## Protein content of the 70S ribosome fraction from stressed Pyrococcus abyssi cells [1-237 of 713]

Pyrococcus abyssi is a hyperthermophilic archaeon. Here it was grown anaerobically at 90°C to the end of exponential growth, then exposed to air and cooled at 4°C for an hour, a stress that drives ribosomes into an idle, hibernating state. The 70S ribosomes were isolated from the cell extract by sucrose density gradient centrifugation. Hibernation factors such as the HPF/RaiA-like protein HibA bind idle ribosomes and protect them during stress. The archaeal homolog of SBDS, usually regarded as a ribosome maturation protein, was also found on many idle ribosomes in this study, suggesting that it may act in hibernation as well.

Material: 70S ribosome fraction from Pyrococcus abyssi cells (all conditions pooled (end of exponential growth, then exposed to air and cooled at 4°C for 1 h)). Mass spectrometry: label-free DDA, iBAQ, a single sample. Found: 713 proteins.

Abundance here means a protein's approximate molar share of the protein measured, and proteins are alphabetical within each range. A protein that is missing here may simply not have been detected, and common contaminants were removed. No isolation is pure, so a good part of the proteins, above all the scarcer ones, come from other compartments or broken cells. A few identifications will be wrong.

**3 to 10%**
gene,name
PYRAB03470,Archaeal histone A
rpl12,Large ribosomal subunit protein P1
rpl40e,Large ribosomal subunit protein eL40
rpl6,Large ribosomal subunit protein uL6
rps10,Small ribosomal subunit protein uS10
rps12,Small ribosomal subunit protein uS12
rps2,Small ribosomal subunit protein uS2
rps3,Small ribosomal subunit protein uS3

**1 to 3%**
gene,protein name
albA,DNA/RNA-binding protein Alba
PABs13722,Zn-ribbon RNA-binding protein involved in translation
PYRAB04720,Archaeal histone B
PYRAB06500,Putative snRNP Sm-like protein
rpl10e,Large ribosomal subunit protein uL16
rpl14,Large ribosomal subunit protein uL14
rpl18a,Large ribosomal subunit protein eL20
rpl19e,Large ribosomal subunit protein eL19
rpl2,Large ribosomal subunit protein uL2
rpl21e,Large ribosomal subunit protein eL21
rpl24e,Large ribosomal subunit protein eL24
rpl31e,Large ribosomal subunit protein eL31
rpl37ae,Large ribosomal subunit protein eL43
rpl37e,Large ribosomal subunit protein eL37
rpl39e,Large ribosomal subunit protein eL39
rpl44e,Large ribosomal subunit protein eL42
rps14,Small ribosomal subunit protein uS14
rps27ae,Small ribosomal subunit protein eS31
rps5,Small ribosomal subunit protein uS5
ths,Thermosome subunit

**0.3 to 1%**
gene,protein
PAB0437,Aminopeptidase
PAB0838,Transcriptional regulator
PAB0961,Dehydrogenase
PAB2435,Amino acid metabolism regulator
pcn,DNA polymerase sliding clamp
porG,Pyruvate/ketoisovalerate oxidoreductases common subunit gamma
PYRAB06080,Ribosome maturation protein SDO1 homolog
rpl11,Large ribosomal subunit protein uL11
rpl13,Large ribosomal subunit protein uL13
rpl15,Large ribosomal subunit protein uL15
rpl22,Large ribosomal subunit protein uL22
rpl3,Large ribosomal subunit protein uL3
rpl30,Large ribosomal subunit protein uL30
rpl32e,Large ribosomal subunit protein eL32
rpl34e,Large ribosomal subunit protein eL34
rpl35ae,Large ribosomal subunit protein eL33
rpl4,Large ribosomal subunit protein uL4
rpl5,Large ribosomal subunit protein uL5
rpo12,DNA-directed RNA polymerase subunit Rpo12
rps19,Small ribosomal subunit protein uS19
rps24e,Small ribosomal subunit protein eS24
rps27e,Small ribosomal subunit protein eS27
rps28e,Small ribosomal subunit protein eS28
rps4,Small ribosomal subunit protein uS4
tuf,Elongation factor 1-alpha

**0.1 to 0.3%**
gene,protein name
argE-like,Acetylornithine deacetylase
eif2b,Translation initiation factor 2 subunit beta
eif2g,Translation initiation factor 2 subunit gamma
fbp,"Fructose-1,6-bisphosphate aldolase/phosphatase"
fdxA,Ferredoxin
for,aldehyde ferredoxin oxidoreductase
nop10,Ribosome biogenesis protein Nop10
PAB1230,acetate--CoA ligase (ADP-forming)
PAB1687,CRISPR-associated protein Cas5
PAB1692,Iron-molybdenum cofactor-binding protein
PAB2096,Aminopeptidase
PAB2118,CBS domain-containing protein
ppsA,Probable phosphoenolpyruvate synthase
psmA,Proteasome subunit alpha
psmB1,Proteasome subunit beta 1
PYRAB08750,UPF0310 protein PYRAB08750
PYRAB16920,Uncharacterized HTH-type transcriptional regulator PYRAB16920
rpl10,Large ribosomal subunit protein uL10
rpl29,Large ribosomal subunit protein uL29
rpl7ae,Large ribosomal subunit protein eL8
rpoB,DNA-directed RNA polymerase subunit beta
rps19e,Small ribosomal subunit protein eS19
rps6e,Small ribosomal subunit protein eS6
rrp4,Exosome complex component Rrp4
rrp41,Exosome complex component Rrp41
soj,"ATPase involved in chromosome partitioning, minD/MRP superfamily"
vorB,Ketoisovalerate oxidoreductase subunit VorB
vorD,Ketoisovalerate oxidoreductase subunit VorD

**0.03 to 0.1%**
gene,name
aspB-like2,Alanine aminotransferase
aspC,Aspartate aminotransferase
csl4,Exosome complex component Csl4
dacZ,Diadenylate cyclase
dnaG,DNA primase DnaG
eno-like,phosphopyruvate hydratase
ftsZ1,Cell division protein FtsZ 1
ftsZ2,Cell division protein FtsZ 2
fusA,Elongation factor 2
gap,Glyceraldehyde-3-phosphate dehydrogenase
iorA,Indolepyruvate oxidoreductase subunit IorA
iorB,Indolepyruvate oxidoreductase subunit IorB
korA-1,2-oxoglutarate ferredoxin oxidoreductase subunit alpha
korB-1,2-oxoglutarate ferredoxin oxidoreductase subunit beta
mngA,Mannosyl-3-phosphoglycerate synthase
mntP,S-methyl-5'-thioadenosine phosphorylase
nusA,Transcription elongation factor NusA-like protein
nusG,Transcription elongation factor Spt5
PAB0076,DUF473 domain-containing protein
PAB0081,Phosphoserine phosphatase
PAB0112,Circadian clock protein KaiC
PAB0161,Translation initiation factor 2
PAB0211,Inosine-5-monophosphate dehydrogenase-like protein I
PAB0254,Toprim domain-containing protein
PAB0758a,C2H2-type domain-containing protein
PAB0822,DUF1641 domain-containing protein
PAB0842,DNA binding helix-turn helix protein
PAB0873,Amino acid amidohydrolase
PAB1139,NADH-dependent dyhydrogenase related protein
PAB1213,Ferredoxin--NADP(+) reductase subunit alpha
PAB1214,GltB-2 glutamate synthase small chain
PAB1244,8-amino-7-ketopelargonate synthase
PAB1257,Tubulin like
PAB1284,"RecJ-like phosphoesterase, containing RNA binding S1 and OB-fold nucleic acid binding domain"
PAB1418,Peptidase
PAB1478,ATPase of the AAA+ family
PAB1633,ATPase
PAB1688,Uncharacterized protein
PAB1937,ADP forming acetyl coenzyme A synthetase
PAB1969,Dipeptide transport protein dppa
PAB2086,"Cdc48 cell division control protein 48, AAA family"
PAB2113,acetate--CoA ligase (ADP-forming)
PAB2149,site-specific DNA-methyltransferase (adenine-specific)
PAB2165,RPA32 subunit of the hetero-oligomeric complex involved in homologous recombination
PAB2227,Aminotransferase
PAB2305,Nop58p-like pre mRNA splicing protein
PAB2438,Lactoylglutathione lyase methylglyoxalase (Aldoketomutase (Glyoxalase i
PAB3084,H/ACA RNA-protein complex component Gar1
PAB3329,Transcription regulator
pdxS,Pyridoxal 5'-phosphate synthase subunit PdxS
pelA,Protein pelota homolog
pepQ-2,Cobalt-dependent proline dipeptidase
pfdB,Prefoldin subunit beta
porA,Pyruvate synthase subunit PorA
porB,Pyruvate synthase subunit PorB
porD,Pyruvate synthase subunit PorD
ppa,Inorganic pyrophosphatase
priS,DNA primase small subunit PriS
psmB2,Proteasome subunit beta 2
purT,Formate-dependent phosphoribosylglycinamide formyltransferase
PYRAB00690,Uncharacterized HTH-type transcriptional regulator PYRAB00690
PYRAB01370,Uncharacterized HTH-type transcriptional regulator PYRAB01370
PYRAB01640,Digeranylgeranylglycerophospholipid reductase
PYRAB02580,UPF0273 protein PYRAB02580
PYRAB03340,Protein translation factor SUI1 homolog
PYRAB05000,UPF0173 metal-dependent hydrolase PYRAB05000
PYRAB10420,Peroxiredoxin
PYRAB12510,RutC family protein PYRAB12510
PYRAB14120,NAD(P)H sulfur oxidoreductase (CoA-dependent)
pyrI,Aspartate carbamoyltransferase regulatory chain
rgy,Reverse gyrase
rpl14e,Large ribosomal subunit protein eL14
rpl15e,Large ribosomal subunit protein eL15
rpl18,Large ribosomal subunit protein uL18
rpl23,Large ribosomal subunit protein uL23
rpl24,Large ribosomal subunit protein uL24
rpl30e,Large ribosomal subunit protein eL30
rpo10,DNA-directed RNA polymerase subunit Rpo10
rpo1C,DNA-directed RNA polymerase subunit Rpo1C
rpo5,DNA-directed RNA polymerase subunit Rpo5
rpoA1,DNA-directed RNA polymerase subunit Rpo1N
rps11,Small ribosomal subunit protein uS11
rps13,Small ribosomal subunit protein uS13
rps17,Small ribosomal subunit protein uS17
sorA,Superoxide reductase
tbp,TATA-box-binding protein
tgtA,tRNA-guanine(15) transglycosylase
top6A,Type 2 DNA topoisomerase 6 subunit A
top6B,Type 2 DNA topoisomerase 6 subunit B
vorA,Ketoisovalerate oxidoreductase subunit VorA

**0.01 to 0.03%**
gene,description
aspB-2,Aminotransferase
deoA,AMP phosphorylase
eIF1A,Translation initiation factor 1A
eif2a,Translation initiation factor 2 subunit alpha
eif5a,Translation initiation factor 5A
fabG,3-oxoacyl-[acyl-carrier-protein] reductase
flpA,Fibrillarin-like rRNA/tRNA 2'-O-methyltransferase
graD-2,Bifunctional protein GlmU
graD-3,Glucose-1-phosphate thymidylyltransferase
hps,3-hexulose-6-phosphate synthase
iorA-2,Indolepyruvate oxidoreductase subunit IorA
iorB-2,Indolepyruvate oxidoreductase subunit B
korA-2,2-oxoglutarate ferredoxin oxidoreductase subunit alpha
korB-2,2-oxoglutarate ferredoxin oxidoreductase subunit beta
korD,"2-ketoglutarate ferredoxin oxidoreductase, subunit delta"
korG-1,2-oxoglutarate ferredoxin oxidoreductase subunit gamma
mat,S-adenosylmethionine synthase
moaB,Molybdenum cofactor biosynthesis protein
mutS2,DNA-binding protein MutS2
PAB0116,Uncharacterized protein
PAB0518,Beta lactamase-like protein
PAB0588,Adenine-specific DNA methylase
PAB0644.1n,ArsR family transcriptional regulator
PAB0645,Bifunctional protein GlmU
PAB0810,DNA helicase
PAB0854,acetate--CoA ligase (ADP-forming)
PAB0938,GTPase-like protein
PAB1092,N-type ATP pyrophosphatase superfamily
PAB1103,Endonuclease IV
PAB1138,NADH-dependent dyhydrogenase related protein
PAB1376,Transcriptional regulator
PAB1477,Uncharacterized protein
PAB1510,Tip TBP-interacting protein
PAB1716,Nonsense-mediated mRNA decay protein NMD3 homolog
PAB1784,"HydB-1 cytochrome-c3 hydrogenase, beta chain"
PAB1785,Cytochrome-c3 hydrogenase subunit gamma
PAB1787,Cytochrome-c3 hydrogenase alpha chain
PAB1861,S-layer protein
PAB2035,Adenine phosphoribosyltransferase
PAB2166,PRC-barrel domain-containing protein
PAB2337,Anaerobic ribonucleoside triphosphate reductase
PAB2425,DNA-binding protein translin homolog
PAB3260,"Fe2+ transport protein, putative"
PABs5594,TRAM domain-containing protein
pan,Proteasome-activating nucleotidase
pbp,Beta-lactamase-like protein
pmm,PMM phosphomannomutase
purA,Adenylosuccinate synthetase
purC,Phosphoribosylaminoimidazole-succinocarboxamide synthase
PYRAB08340,UPF0212 protein PYRAB08340
PYRAB08510,Iron-sulfur cluster carrier protein
PYRAB12660,UPF0251 protein PYRAB12660
PYRAB12730,Nucleoside-triphosphatase THEP1
radA,DNA repair and recombination protein RadA
rnj,Ribonuclease J
rpiA,Ribose-5-phosphate isomerase A
rpo3,DNA-directed RNA polymerase subunit Rpo3
rps15,Small ribosomal subunit protein uS15
rps17e,Small ribosomal subunit protein eS17
rr,Rubrerythrin
sat,Sulfate adenylyltransferase
sucC-like,acetate--CoA ligase (ADP-forming)
tdh,L-threonine 3-dehydrogenase
tfe,Transcription factor E
thrS,Threonine--tRNA ligase
truB,Probable tRNA pseudouridine synthase B

Small- and large-subunit ribosomal proteins make up most of the top of the list, as expected for a purified ribosome fraction. Archaeal histones A and B and the nucleic acid-binding protein Alba also rank high, probably because they co-sediment with DNA or RNA in the gradient. The ribosome maturation protein SDO1 homolog (aSBDS) is among the abundant proteins, alongside translation factors such as elongation factor 1-alpha.